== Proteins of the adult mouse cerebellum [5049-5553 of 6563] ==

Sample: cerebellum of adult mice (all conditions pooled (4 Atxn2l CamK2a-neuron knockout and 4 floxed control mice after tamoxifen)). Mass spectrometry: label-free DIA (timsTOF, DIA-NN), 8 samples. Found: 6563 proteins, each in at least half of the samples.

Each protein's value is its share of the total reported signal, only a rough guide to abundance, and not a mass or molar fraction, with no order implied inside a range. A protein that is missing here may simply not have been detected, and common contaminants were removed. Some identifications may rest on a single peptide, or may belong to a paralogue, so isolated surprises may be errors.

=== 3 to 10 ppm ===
Symbol	Protein name	Organism
AACS		
AARSD1		
AATF		
ABCA8		
ABCD1		
ABCG1		
ACAP3		
ACE		
ACHE		
ACP2		
ACTL6A		
ACTN2		
ACTR6		
ACTR8		
ADAM17		
ADGRG1		
AGPAT4		
AHCTF1		
AKAP1		
AMIGO1		
AMOTL1		
AMOTL2		
ANAPC13		
ANAPC2		
ANKLE2		
ANKRD13D		
ANKRD52		
ANO3		
ANTXR1		
APC2		
ARFGAP3		
ARHGAP10		
ARHGAP18		
ARHGEF10L		
ATF2		
ATF7IP		
ATG101		
ATG2A		
ATG4C		
ATN1		
ATP11B		
ATP6V1C2		
B4GAT1		Drosophila persimilis
BLTP3A		
BNIP2		
BORCS6		
BRPF1		
BTAF1		
C12orf29		
C1orf52		
C1QBP		
C2orf49		
C2orf69		
CACNG3		
CBL		
CBR4		
CC2D2A		
CCDC120	Coiled-coil domain containing 120	Equus caballus
CCDC85B		
CCNH		
CCNYL1		
CCSER2		
CDADC1		
CDC123		
CDH18		
CDH7		
CDH8		
CDK7		
CDKAL1		
CELSR2		
CEP41		
CETN2		
CETN3		
CHD3		
CHD5		
CHD8		
CIAO3		
CIC		
CKMT2		
CLGN		
CLMP		
CLPTM1L		
CLSTN2		
CMSS1		
CNPY4		
CNTN3		
CNTN4		
COMMD5		
COQ5		
COX15		
COX7A2L		
CPLX3		
CPTP		
CTSF		
CXCL12		
DCAF6		
DCUN1D4		
DDX24		
DDX41		
DENND4C		
DESI2		
DHCR7		
DHFR2		
DHX36		
DHX8		
DIPK1A		
DNAJC24		
DNAJC28		
DOCK5		
DOP1A		
DPF1		
DUSP23		
ECE1		
EFNB1		
EIF1AX		
EIF2A		
EIF2B5		
ELAVL2		
EMC4		
EML3		
EML6		
EP300		
EP400		
ERF		
ESRRA		
ESYT2		
ETFRF1		
EXOSC8		
EXTL3		
FABP4		
Fam110b	Protein FAM110B	Sylvia atricapilla
Fam118a	F118A protein	Gymnorhina tibicen
FAM81A		
FBXO10		
FBXO30		
FBXW11		
FCHSD2		
FER		
FEZ2		
FGF2		
FGFR2		
FGFR3		
FHIP2A		
FIZ1		
FKBP1B		
FKBP5		
FKBP9		
FLCN		
FMO1		
FNDC3A		
FOCAD		
FOLH1		
FOXJ3		
FOXK2		
FRMD4B		
FRMPD4		
FRS2		
FSTL5		
FUT8		
FZD1		
GAB2		
GABRB1		
GALNT1		
GAREM1		
GCA		
GIGYF1		
GLA		
GLCE		
GLE1		
GLRX2		
GNL3L		
GNPAT		
GOLGA7B		
GOLIM4		
GORAB		
GPAT4		
GPR37		
GPX5		
GPX7		
GRB10		
GRIK3		
GRWD1		
GTF2E1		
GTF2E2		
HABP4		
HARS2		
HAT1		
HCFC2		
HEBP1		
HECA		
HIRA		
HSPBP1		
IDS		
IFT46		
IGF2		
IGFBP7		
IL16		
IL1RAPL1		
ING3		
INPP5K		
INTS11		
INTS5		
INTS7		
IPO13		
IPO8		
IQGAP2		
IRS2		
ITGA3		
JADE2		
JMJD6		
JUND		
KANK2		
KANK4		
KCNJ12		
KCTD1		
KCTD10		
KDM2A		
KEAP1		
KHDC4		
KHNYN		
KIAA1549	KIAA1549	Nothobranchius korthausae
KIF13A		
KIRREL3		
KLHL4		
KLHL7		
KMT2A		
KNDC1		
KPNA6		
KRT222		
LARP4B		
LENG8		
LIMD2		
LIN37		
LIPE		
LMBRD2		
LONP2		
LPCAT2		
LRP1B		
LRRTM3		
LSS		
LURAP1		
LYRM2		
M6PR		
MAB21L1		
MACO1		
MAP3K2		
MAPK11		
MARCHF6		
MARS2		
MBD3		
MED10		
MED16		
MED22		
MED27		
MED7		
METTL13		
MFHAS1		
MGRN1		
MIB2		
MID1		
MKRN2		
MMS19		
MNAT1		
MPHOSPH10		
MPHOSPH8		
MRI1		
MRPL24		
MRPS28		
MRPS7		
MRTFA		
MSANTD2		
MSH3		
MTERF2		
MTF1		
MTR		
MYL12B		
MYOF		
NAA38		
NAP1L5		
NBR1		
NDUFAF7		
NET1		
NEURL1B		
NEURL4		
NFX1		
NFXL1		
NINJ1		
NME3		
NMNAT2		
NOB1		
NOL10		
NOL4		
NPRL2		
NR3C1		
NSD3		
NT5C3B		
NUP160		
NUP88		
NYAP2		
ORAI2		
OSBPL7		
PAN3		
PAXIP1		
PBX3		
PBXIP1		
PCDH17		
PCDHAC2		
PCDHGC5		
PCF11		
PCNX3		
PCSK6		
PCYOX1		
PCYOX1L		
PCYT1B		
PDE8A		
PELI1		
PFKFB3		
PHF21A		
PHF3		
PHKG1		
PHYHD1		
PIAS1		
PIAS4		
PIK3CB		
PJA1		
PLA2G4A		
PLXND1		
PNISR		
PNPLA6		
PNPLA8		
POGLUT1		
POGLUT3		
POLR3F		
PON2		
PPP1R37		
PPP1R3D		
PPP4R3A		
PRKAA2		
PRKCZ		
PRMT3		
PROX1		
PSME4		
PSMG3		
PTGES2		
PTPN2		
PUS1		
PYGL		
R3HCC1		
RAB34		
RAB43		
RAB9B		
RALGPS1		
RALGPS2		
RASGRP2		
RBM12B		
RBM15B		
RBM28		
RBM42		
RBPJ		
RCOR1		
RCOR3		
RDH10		
RELA		
RERE		
RFC2		
RFC4		
RGS20		
RHOQ		
RIC8A		
RIC8B		
RIF1		
RIT1		
RNASEH2A		
RNF121		
RNF128		
RNF25		
ROBO2		
RRAGC		
RRP9		
RYBP		
SCAF11		
SCRIB		
SCRN2		
SECISBP2L		
SEL1L		
SEMA4G		
SENP7		
SETDB1		
SFSWAP		
SH2D5		
SHPRH		
SIK2		
SKI		
SLC20A1		
SLC22A23		
SLC25A15		
SLC25A29		
SLC25A35		
SLC25A36		
SLC30A5		
SLC4A3		
SLC6A4		
SLC9A8		
SMAD3		
SMARCA1		
SMARCC1		
SMC5		
SMG6		
SMOX		
SMPD3		
SMYD5		
SNX10		
SNX29		
SOAT1		
SORBS3		
SOSTDC1		
SPATS2		
SPECC1L		
SPTLC2		
ST7		
STAC2		
STAMBP		
STAMBPL1		
STK3		
STON2		
STX17		
STX18		
SYNE2		
SYNJ2		
TADA3		
TAF10		
TAF8		
TBC1D19		
TCAF1		
TCF20		
THRA		
THUMPD3		
TIAM2		
TIMM21		
TMEM132A	Transmembrane protein 132A	Pseudonaja textilis
TMEM214	Transmembrane protein 214	Coturnix japonica
TMEM230	Transmembrane protein 230	Trichinella britovi
TNS2		
TPRN		
TRABD		
TRIM44		
TRIM62		
TRIOBP		
TRUB1		
TSEN34		
TSPYL5		
TSR1		
TTC19		
TTC26		
TTC4		
TTLL5		
TTPAL		
TUBG1		
TULP4		
TXLNG		
UBAP1		
UBQLN1		
UBXN2B		
UHRF2		
ULK2		
UNC5B		
UNC80		
UQCR10		
USP12		
USP20		
USP22		
USP25		
USP30		
USP54		
UTP15		
UXS1		
VANGL1		
VANGL2		
VAV3		
VKORC1L1		
VRK1		
WAPL		
WDR18		
WDR35		
WDR83		
WDTC1		
WIZ		
WNK3		
XPNPEP3		
XPO6		
XRCC6		
YIPF3		
YPEL5		
ZCCHC8		
ZFAND2B		
ZKSCAN1		
ZMAT3		
ZNF532		
ZNF536		
ZNF579		
ZNF592		
ZNF668		
ZNF687		
ZNF768		
ZNF771		